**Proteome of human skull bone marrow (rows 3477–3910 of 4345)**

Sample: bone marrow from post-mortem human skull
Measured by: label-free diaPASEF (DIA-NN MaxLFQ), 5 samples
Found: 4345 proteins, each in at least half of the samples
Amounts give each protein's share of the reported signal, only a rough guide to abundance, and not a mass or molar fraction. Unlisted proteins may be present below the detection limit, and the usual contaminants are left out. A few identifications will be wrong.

3477. PUS7 [Q96PZ0]; 30 ppm
3478. CKMT2 [P17540]; 30 ppm
3479. WFS1 [O76024]; 30 ppm
3480. CD33 [P20138]; 30 ppm
3481. OXA1L [Q15070]; 30 ppm
3482. SCAF4 [O95104]; 30 ppm
3483. TRIR [Q9BQ61]; 30 ppm
3484. ZAP70 [P43403]; 30 ppm
3485. OTUD6B [Q8N6M0]; 30 ppm
3486. PLXND1 [Q9Y4D7]; 30 ppm
3487. ITSN1 [Q15811]; 30 ppm
3488. LYRM7 [Q5U5X0]; 30 ppm
3489. C11orf54 [Q9H0W9]; 30 ppm
3490. APBB1IP [Q7Z5R6]; 30 ppm
3491. RBM12B [Q8IXT5]; 30 ppm
3492. CNPY4 [Q8N129]; 30 ppm
3493. AKT1 [P31749]; 30 ppm
3494. AKAP13 [Q12802]; 29 ppm
3495. MATN2 [O00339]; 29 ppm
3496. EML2 [O95834]; 29 ppm
3497. NUP133 [Q8WUM0]; 29 ppm
3498. UHRF2 [Q96PU4]; 29 ppm
3499. HLA-DQB1 [P01920]; 29 ppm
3500. ZC3H11A [O75152]; 29 ppm
3501. BST2 [Q10589]; 29 ppm
3502. WDR44 [Q5JSH3]; 29 ppm
3503. VWA8 [A3KMH1]; 29 ppm
3504. TCEA1 [P23193]; 29 ppm
3505. PCM1 [Q15154]; 29 ppm
3506. DCTD [P32321]; 29 ppm
3507. STAMBP [O95630]; 29 ppm
3508. PCNP [Q8WW12]; 29 ppm
3509. MANBA [O00462]; 29 ppm
3510. ZC3H4 [Q9UPT8]; 29 ppm
3511. PCNT [O95613]; 29 ppm
3512. HPF1 [Q9NWY4]; 29 ppm
3513. SDF4 [Q9BRK5]; 29 ppm
3514. LRRC40 [Q9H9A6]; 29 ppm
3515. COG6 [Q9Y2V7]; 29 ppm
3516. POLE [Q07864]; 29 ppm
3517. MXRA5 [Q9NR99]; 29 ppm
3518. EFEMP2 [O95967]; 29 ppm
3519. ACOT8 [O14734]; 29 ppm
3520. RUNDC1 [Q96C34]; 29 ppm
3521. ARF5 [P84085]; 29 ppm
3522. UBR1 [Q8IWV7]; 28 ppm
3523. ATAD2 [Q6PL18]; 28 ppm
3524. TMEM9 [Q9P0T7]; 28 ppm
3525. GOLGA2 [Q08379]; 28 ppm
3526. NCKIPSD [Q9NZQ3]; 28 ppm
3527. EPM2AIP1 [Q7L775]; 28 ppm
3528. POFUT2 [Q9Y2G5]; 28 ppm
3529. TOR1A [O14656]; 28 ppm
3530. ENPP2 [Q13822]; 28 ppm
3531. COMMD8 [Q9NX08]; 28 ppm
3532. AURKB [Q96GD4]; 28 ppm
3533. CASQ1 [P31415]; 28 ppm
3534. LRRC41 [Q15345]; 28 ppm
3535. GNL3 [Q9BVP2]; 28 ppm
3536. APOL2 [Q9BQE5]; 28 ppm
3537. MYOT [Q9UBF9]; 28 ppm
3538. APPL1 [Q9UKG1]; 28 ppm
3539. CAB39L/CAB39 [Q9H9S4]; 28 ppm
3540. CHPF2 [Q9P2E5]; 28 ppm
3541. CDH5 [P33151]; 28 ppm
3542. JUP [P14923]; 28 ppm
3543. LRRC25 [Q8N386]; 28 ppm
3544. GTF2F2 [P13984]; 28 ppm
3545. SCO1 [O75880]; 28 ppm
3546. TRIM47 [Q96LD4]; 28 ppm
3547. SF3B6 [Q9Y3B4]; 28 ppm
3548. EIF2D [P41214]; 28 ppm
3549. MRPL50 [Q8N5N7]; 28 ppm
3550. MTARC2 [Q969Z3]; 28 ppm
3551. RAB8A [P61006]; 28 ppm
3552. DHFR [P00374]; 28 ppm
3553. MGST1 [P10620]; 28 ppm
3554. SPRYD4 [Q8WW59]; 28 ppm
3555. IKBKB [O14920]; 28 ppm
3556. HSPA12B [Q96MM6]; 28 ppm
3557. CPB2 [Q96IY4]; 28 ppm
3558. CHUK [O15111]; 28 ppm
3559. POP1 [Q99575]; 28 ppm
3560. MTCH1 [Q9NZJ7]; 28 ppm
3561. EIF2AK1 [Q9BQI3]; 28 ppm
3562. STAB2 [Q8WWQ8]; 28 ppm
3563. RPP25L [Q8N5L8]; 28 ppm
3564. BAX [Q07812]; 28 ppm
3565. GIMAP8 [Q8ND71]; 28 ppm
3566. PCOLCE2 [Q9UKZ9]; 28 ppm
3567. LIMA1 [Q9UHB6]; 28 ppm
3568. PIGS [Q96S52]; 28 ppm
3569. USP25 [Q9UHP3]; 28 ppm
3570. RRAS2 [P62070]; 28 ppm
3571. ACYP2 [P14621]; 28 ppm
3572. MST1 [P26927]; 28 ppm
3573. PEAK1 [Q9H792]; 27 ppm
3574. TSC22D1 [Q15714]; 27 ppm
3575. RRP1 [P56182]; 27 ppm
3576. TARS2 [Q9BW92]; 27 ppm
3577. UBE3C [Q15386]; 27 ppm
3578. EMSY [Q7Z589]; 27 ppm
3579. ELP2 [Q6IA86]; 27 ppm
3580. DAAM1 [Q9Y4D1]; 27 ppm
3581. ERBIN [Q96RT1]; 27 ppm
3582. TBL2 [Q9Y4P3]; 27 ppm
3583. TOM1 [O60784]; 27 ppm
3584. ATAD2B [Q9ULI0]; 27 ppm
3585. MAN1B1 [Q9UKM7]; 27 ppm
3586. PAXBP1 [Q9Y5B6]; 27 ppm
3587. HSD17B8 [Q92506]; 27 ppm
3588. FLYWCH2 [Q96CP2]; 27 ppm
3589. PAK1 [Q13153]; 27 ppm
3590. NRBF2 [Q96F24]; 27 ppm
3591. NECTIN2 [Q92692]; 27 ppm
3592. GGPS1 [O95749]; 27 ppm
3593. AAMP [Q13685]; 27 ppm
3594. USE1 [Q9NZ43]; 27 ppm
3595. CSNK2A2 [P19784]; 27 ppm
3596. MPG [P29372]; 27 ppm
3597. RHCE/RHD [P18577]; 27 ppm
3598. NUDT1 [P36639]; 27 ppm
3599. MED4 [Q9NPJ6]; 27 ppm
3600. MARCKS [P29966]; 27 ppm
3601. NFYC [Q13952]; 27 ppm
3602. CSTF3 [Q12996]; 27 ppm
3603. NOB1 [Q9ULX3]; 27 ppm
3604. TBC1D4 [O60343]; 27 ppm
3605. TBRG4 [Q969Z0]; 27 ppm
3606. RNASEH2B [Q5TBB1]; 27 ppm
3607. MRPS7 [Q9Y2R9]; 26 ppm
3608. AP3M1 [Q9Y2T2]; 26 ppm
3609. MBOAT7 [Q96N66]; 26 ppm
3610. RIGI [O95786]; 26 ppm
3611. MRPS18A [Q9NVS2]; 26 ppm
3612. CYRIA [Q9H0Q0]; 26 ppm
3613. HECA [Q9UBI9]; 26 ppm
3614. AGTRAP [Q6RW13]; 26 ppm
3615. PIEZO1 [Q92508]; 26 ppm
3616. KAT7 [O95251]; 26 ppm
3617. TIMP1 [P01033]; 26 ppm
3618. MAP4K5 [Q9Y4K4]; 26 ppm
3619. LRCH3 [Q96II8]; 26 ppm
3620. ACACA [Q13085]; 26 ppm
3621. PPP1R21 [Q6ZMI0]; 26 ppm
3622. TP53RK [Q96S44]; 26 ppm
3623. PPM1B [O75688]; 26 ppm
3624. GLIPR2 [Q9H4G4]; 26 ppm
3625. DAP3 [P51398]; 26 ppm
3626. DENND2D [Q9H6A0]; 26 ppm
3627. GALNS [P34059]; 26 ppm
3628. MRPL4 [Q9BYD3]; 26 ppm
3629. TAF5 [Q15542]; 26 ppm
3630. HAT1 [O14929]; 26 ppm
3631. TMEM201 [Q5SNT2]; 26 ppm
3632. STK24 [Q9Y6E0]; 26 ppm
3633. NBN [O60934]; 26 ppm
3634. FIS1 [Q9Y3D6]; 26 ppm
3635. SELENOM [Q8WWX9]; 26 ppm
3636. SUMO3 [P55854]; 26 ppm
3637. PDK2 [Q15119]; 26 ppm
3638. SUPV3L1 [Q8IYB8]; 26 ppm
3639. CTPS2 [Q9NRF8]; 26 ppm
3640. LIN7A [O14910]; 26 ppm
3641. PPFIBP2 [Q8ND30]; 26 ppm
3642. INTS5 [Q6P9B9]; 26 ppm
3643. RB1 [P06400]; 26 ppm
3644. TRARG1 [Q8IXB3]; 26 ppm
3645. TMOD3 [Q9NYL9]; 26 ppm
3646. WDR11 [Q9BZH6]; 26 ppm
3647. SNX4 [O95219]; 26 ppm
3648. NEFL [P07196]; 26 ppm
3649. FAM98A [Q8NCA5]; 26 ppm
3650. CDK9 [P50750]; 25 ppm
3651. VBP1 [P61758]; 25 ppm
3652. TBC1D10A [Q9BXI6]; 25 ppm
3653. TMLHE [Q9NVH6]; 25 ppm
3654. THNSL1 [Q8IYQ7]; 25 ppm
3655. SAT2 [Q96F10]; 25 ppm
3656. SLC25A18/SLC25A22 [Q9H1K4]; 25 ppm
3657. RRAGA [Q7L523]; 25 ppm
3658. MAGED2 [Q9UNF1]; 25 ppm
3659. CHAMP1 [Q96JM3]; 25 ppm
3660. PDLIM2 [Q96JY6]; 25 ppm
3661. ICAM3 [P32942]; 25 ppm
3662. RPAP1 [Q9BWH6]; 25 ppm
3663. MRPL41 [Q8IXM3]; 25 ppm
3664. YWHAQ [P27348]; 25 ppm
3665. MROH1 [Q8NDA8]; 25 ppm
3666. PLXNA4 [Q9HCM2]; 25 ppm
3667. RPS28 [P62857]; 25 ppm
3668. ABCB8 [Q9NUT2]; 25 ppm
3669. RRS1 [Q15050]; 25 ppm
3670. GNB2 [P62879]; 25 ppm
3671. NBEAL2 [Q6ZNJ1]; 25 ppm
3672. NHERF2 [Q15599]; 25 ppm
3673. SPI1 [P17947]; 25 ppm
3674. QPCT [Q16769]; 25 ppm
3675. RTN2 [O75298]; 25 ppm
3676. PTMA [P06454]; 25 ppm
3677. UBL3 [O95164]; 25 ppm
3678. PYCR2 [Q96C36]; 25 ppm
3679. ATG2A [Q2TAZ0]; 25 ppm
3680. HM13 [Q8TCT9]; 25 ppm
3681. MROH2B [Q7Z745]; 25 ppm
3682. WDR3 [Q9UNX4]; 25 ppm
3683. CYBC1 [Q9BQA9]; 25 ppm
3684. GLRX5 [Q86SX6]; 25 ppm
3685. IFT122 [Q9HBG6]; 25 ppm
3686. PARP9 [Q8IXQ6]; 25 ppm
3687. ARAP3 [Q8WWN8]; 25 ppm
3688. DAPK2 [Q9UIK4]; 25 ppm
3689. COQ10B [Q9H8M1]; 25 ppm
3690. ARPC5L [Q9BPX5]; 25 ppm
3691. ZMYND8 [Q9ULU4]; 24 ppm
3692. SNTB1 [Q13884]; 24 ppm
3693. STBD1 [O95210]; 24 ppm
3694. ASRGL1 [Q7L266]; 24 ppm
3695. ERGIC3 [Q9Y282]; 24 ppm
3696. NDUFB7 [P17568]; 24 ppm
3697. CFL2 [Q9Y281]; 24 ppm
3698. FAM118A [Q9NWS6]; 24 ppm
3699. TMEM33 [P57088]; 24 ppm
3700. FRMD8 [Q9BZ67]; 24 ppm
3701. DAB2 [P98082]; 24 ppm
3702. CSRP2 [Q16527]; 24 ppm
3703. NSMCE3 [Q96MG7]; 24 ppm
3704. PLXNB2 [O15031]; 24 ppm
3705. GPHN [Q9NQX3]; 24 ppm
3706. EXOSC3 [Q9NQT5]; 24 ppm
3707. ARVCF [O00192]; 24 ppm
3708. IGLV3-19 [P01714]; 24 ppm
3709. NECTIN1 [Q15223]; 24 ppm
3710. NDUFS7 [O75251]; 24 ppm
3711. SLC29A1 [Q99808]; 24 ppm
3712. ALG6 [Q9Y672]; 24 ppm
3713. PHKG2 [P15735]; 24 ppm
3714. SDSL [Q96GA7]; 24 ppm
3715. HLA-B [P01889]; 24 ppm
3716. RUSF1 [Q96GQ5]; 24 ppm
3717. CENPF [P49454]; 24 ppm
3718. NBAS [A2RRP1]; 24 ppm
3719. PRSS57 [Q6UWY2]; 24 ppm
3720. MEPCE [Q7L2J0]; 24 ppm
3721. ARL2BP [Q9Y2Y0]; 24 ppm
3722. CDC73 [Q6P1J9]; 24 ppm
3723. SURF6 [O75683]; 24 ppm
3724. PODXL [O00592]; 24 ppm
3725. FAM20B [O75063]; 24 ppm
3726. F11R [Q9Y624]; 24 ppm
3727. BCAT2 [O15382]; 24 ppm
3728. ZC3H7A [Q8IWR0]; 24 ppm
3729. APOC2 [P02655]; 24 ppm
3730. MOSPD2 [Q8NHP6]; 24 ppm
3731. NFS1 [Q9Y697]; 24 ppm
3732. FOLR3 [P41439]; 24 ppm
3733. MRPL18 [Q9H0U6]; 24 ppm
3734. STX5 [Q13190]; 23 ppm
3735. IDUA [P35475]; 23 ppm
3736. CDC23 [Q9UJX2]; 23 ppm
3737. BNIP2 [Q12982]; 23 ppm
3738. CRNKL1 [Q9BZJ0]; 23 ppm
3739. TXNDC17 [Q9BRA2]; 23 ppm
3740. TPST2 [O60704]; 23 ppm
3741. SLC16A3 [O15427]; 23 ppm
3742. AASS [Q9UDR5]; 23 ppm
3743. TGOLN2 [O43493]; 23 ppm
3744. RAB12 [Q6IQ22]; 23 ppm
3745. PARS2 [Q7L3T8]; 23 ppm
3746. CRABP1 [P29762]; 23 ppm
3747. PIN4 [Q9Y237]; 23 ppm
3748. TRMT2A [Q8IZ69]; 23 ppm
3749. ARID1B [Q8NFD5]; 23 ppm
3750. GOLIM4 [O00461]; 23 ppm
3751. PRNP [P04156]; 23 ppm
3752. TERF2 [Q15554]; 23 ppm
3753. NDUFB6 [O95139]; 23 ppm
3754. POLR2E [P19388]; 23 ppm
3755. NDST2 [P52849]; 23 ppm
3756. ABCA8 [O94911]; 23 ppm
3757. POLR2L [P62875]; 23 ppm
3758. UBE2Z [Q9H832]; 23 ppm
3759. RASIP1 [Q5U651]; 23 ppm
3760. AGO3 [Q9H9G7]; 23 ppm
3761. GABPA [Q06546]; 23 ppm
3762. HMGN5 [P82970]; 23 ppm
3763. TLR8 [Q9NR97]; 23 ppm
3764. RHOA [P61586]; 23 ppm
3765. SELENOO [Q9BVL4]; 23 ppm
3766. LRRFIP2 [Q9Y608]; 23 ppm
3767. NOP10 [Q9NPE3]; 23 ppm
3768. QRICH1 [Q2TAL8]; 23 ppm
3769. VWA1 [Q6PCB0]; 23 ppm
3770. COLEC12 [Q5KU26]; 23 ppm
3771. ATP2A1 [O14983]; 23 ppm
3772. GRIPAP1 [Q4V328]; 23 ppm
3773. GATAD2A [Q86YP4]; 23 ppm
3774. LPCAT1 [Q8NF37]; 23 ppm
3775. PLRG1 [O43660]; 23 ppm
3776. DDX20 [Q9UHI6]; 23 ppm
3777. EIF1AY/EIF1AX [O14602]; 23 ppm
3778. EPHX2 [P34913]; 23 ppm
3779. MRPL28 [Q13084]; 23 ppm
3780. NHERF1 [O14745]; 23 ppm
3781. NUP50 [Q9UKX7]; 23 ppm
3782. TRIP12 [Q14669]; 23 ppm
3783. NDUFA4 [O00483]; 23 ppm
3784. SETMAR [Q53H47]; 23 ppm
3785. SP3 [Q02447]; 23 ppm
3786. LPA [P08519]; 23 ppm
3787. GNG5 [P63218]; 23 ppm
3788. SMARCB1 [Q12824]; 23 ppm
3789. EMC3 [Q9P0I2]; 22 ppm
3790. ABRACL [Q9P1F3]; 22 ppm
3791. NRBP1 [Q9UHY1]; 22 ppm
3792. PON2 [Q15165]; 22 ppm
3793. CPM [P14384]; 22 ppm
3794. POLR3A [O14802]; 22 ppm
3795. GFM2 [Q969S9]; 22 ppm
3796. FHIP2A [Q5W0V3]; 22 ppm
3797. MRPS35 [P82673]; 22 ppm
3798. PPM1H [Q9ULR3]; 22 ppm
3799. ACBD6 [Q9BR61]; 22 ppm
3800. STAT5B [P51692]; 22 ppm
3801. MACROD1 [Q9BQ69]; 22 ppm
3802. FADD [Q13158]; 22 ppm
3803. RFESD [Q8TAC1]; 22 ppm
3804. ACOX3 [O15254]; 22 ppm
3805. HCK [P08631]; 22 ppm
3806. PDF [Q9HBH1]; 22 ppm
3807. MYBPC2 [Q14324]; 22 ppm
3808. MVD [P53602]; 22 ppm
3809. KRI1 [Q8N9T8]; 22 ppm
3810. STK3 [Q13188]; 22 ppm
3811. MIA3 [Q5JRA6]; 22 ppm
3812. MRPL21 [Q7Z2W9]; 22 ppm
3813. ECM1 [Q16610]; 22 ppm
3814. PARP14 [Q460N5]; 22 ppm
3815. CARMIL1 [Q5VZK9]; 22 ppm
3816. WDFY2 [Q96P53]; 22 ppm
3817. RANBP6 [O60518]; 22 ppm
3818. C2CD2L [O14523]; 22 ppm
3819. GAR1 [Q9NY12]; 22 ppm
3820. PDZD8 [Q8NEN9]; 22 ppm
3821. MAG [P20916]; 22 ppm
3822. CEBPE [Q15744]; 22 ppm
3823. NEK1 [Q96PY6]; 22 ppm
3824. NKIRAS2 [Q9NYR9]; 22 ppm
3825. COPS8 [Q99627]; 22 ppm
3826. PAK1IP1 [Q9NWT1]; 22 ppm
3827. MED18 [Q9BUE0]; 22 ppm
3828. MRPL57 [Q9BQC6]; 22 ppm
3829. IRF4 [Q15306]; 22 ppm
3830. SARM1 [Q6SZW1]; 22 ppm
3831. ENOSF1 [Q7L5Y1]; 22 ppm
3832. CXXC1 [Q9P0U4]; 22 ppm
3833. TACC3 [Q9Y6A5]; 22 ppm
3834. NOA1 [Q8NC60]; 22 ppm
3835. ST6GALNAC4 [Q9H4F1]; 22 ppm
3836. VPS53 [Q5VIR6]; 22 ppm
3837. IFI35 [P80217]; 21 ppm
3838. PSTPIP1 [O43586]; 21 ppm
3839. RBMXL1 [Q96E39]; 21 ppm
3840. EHD3 [Q9NZN3]; 21 ppm
3841. GLE1 [Q53GS7]; 21 ppm
3842. NCAPG2 [Q86XI2]; 21 ppm
3843. FBXL20 [Q96IG2]; 21 ppm
3844. GTF3C4 [Q9UKN8]; 21 ppm
3845. LDHAL6B [Q9BYZ2]; 21 ppm
3846. DNAJC3 [Q13217]; 21 ppm
3847. SMG1 [Q96Q15]; 21 ppm
3848. DDX52 [Q9Y2R4]; 21 ppm
3849. NHLRC3 [Q5JS37]; 21 ppm
3850. FER [P16591]; 21 ppm
3851. SYN1 [P17600]; 21 ppm
3852. ESAM [Q96AP7]; 21 ppm
3853. SRC [P12931]; 21 ppm
3854. ANAPC2 [Q9UJX6]; 21 ppm
3855. WDR12 [Q9GZL7]; 21 ppm
3856. LARP1B/LARP1 [Q659C4]; 21 ppm
3857. VEZT [Q9HBM0]; 21 ppm
3858. CDK7 [P50613]; 21 ppm
3859. STK25/STK26/STK24 [O00506]; 21 ppm
3860. EDEM3 [Q9BZQ6]; 21 ppm
3861. ATG5 [Q9H1Y0]; 21 ppm
3862. OSBP2 [Q969R2]; 21 ppm
3863. KPNA6 [O60684]; 21 ppm
3864. METAP2 [P50579]; 21 ppm
3865. CTSH [P09668]; 21 ppm
3866. OTUD7B [Q6GQQ9]; 21 ppm
3867. DENND3 [A2RUS2]; 21 ppm
3868. CLPTM1L [Q96KA5]; 21 ppm
3869. YBX3 [P16989]; 21 ppm
3870. SPRYD3 [Q8NCJ5]; 21 ppm
3871. SNTA1 [Q13424]; 21 ppm
3872. RUFY1 [Q96T51]; 21 ppm
3873. NEDD4L [Q96PU5]; 21 ppm
3874. FBXO22 [Q8NEZ5]; 20 ppm
3875. ANO6 [Q4KMQ2]; 20 ppm
3876. TOR3A [Q9H497]; 20 ppm
3877. ALAS2 [P22557]; 20 ppm
3878. SFRP1 [Q8N474]; 20 ppm
3879. DNAJC5 [Q9H3Z4]; 20 ppm
3880. PPP2R1B [P30154]; 20 ppm
3881. CDC34 [P49427]; 20 ppm
3882. LTBP3 [Q9NS15]; 20 ppm
3883. PPP6R2 [O75170]; 20 ppm
3884. UBE3A [Q05086]; 20 ppm
3885. DCAF8 [Q5TAQ9]; 20 ppm
3886. DPCD [Q9BVM2]; 20 ppm
3887. DDX49 [Q9Y6V7]; 20 ppm
3888. PRG4 [Q92954]; 20 ppm
3889. ADIRF [Q15847]; 20 ppm
3890. DMXL1 [Q9Y485]; 20 ppm
3891. DIP2A [Q14689]; 20 ppm
3892. PHPT1 [Q9NRX4]; 20 ppm
3893. MMUT [P22033]; 20 ppm
3894. NMI [Q13287]; 20 ppm
3895. CFAP99 [D6REC4]; 20 ppm
3896. PCID2 [Q5JVF3]; 20 ppm
3897. MRPS24 [Q96EL2]; 20 ppm
3898. MRPS23 [Q9Y3D9]; 20 ppm
3899. COPG2 [Q9UBF2]; 20 ppm
3900. PELP1 [Q8IZL8]; 20 ppm
3901. DNAJB4 [Q9UDY4]; 20 ppm
3902. GLYR1 [Q49A26]; 20 ppm
3903. G3BP2 [Q9UN86]; 20 ppm
3904. CYP27A1 [Q02318]; 20 ppm
3905. CSNK1D [P48730]; 20 ppm
3906. C2CD5 [Q86YS7]; 20 ppm
3907. KAT5 [Q92993]; 20 ppm
3908. TRNT1 [Q96Q11]; 20 ppm
3909. MAP3K20 [Q9NYL2]; 20 ppm
3910. NRF1 [Q16656]; 20 ppm